# Canis lupus PAPSS2, 3'-phosphoadenosine 5'-phosphosulfate synthase 2

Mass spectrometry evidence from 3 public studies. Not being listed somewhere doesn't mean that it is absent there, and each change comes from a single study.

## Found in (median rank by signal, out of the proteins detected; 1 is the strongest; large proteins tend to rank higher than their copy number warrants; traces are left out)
- MDCK cells (Canis lupus familiaris with Influenza A virus)  rank 700 of 1300 (1 study)

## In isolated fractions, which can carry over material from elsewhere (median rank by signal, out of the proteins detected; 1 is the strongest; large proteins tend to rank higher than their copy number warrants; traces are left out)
- duodenum, mucus  rank 62 of 3300 (1 study)
- distal colon, mucus  rank 110 of 3600 (1 study)
- proximal colon, mucus  rank 130 of 3200 (1 study)
- jejunum, mucus  rank 150 of 3500 (1 study)
- ileum, mucus  rank 260 of 3100 (1 study)
- cecum, mucus  rank 270 of 2700 (1 study)

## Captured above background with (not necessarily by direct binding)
- Pals1-APEX2-EGFP with H2O2 (0 min) vs no-peroxide control — streptavidin pull-downs of APEX2 proximity-labelled proteins from MDCK-II cells — 10x (n=3)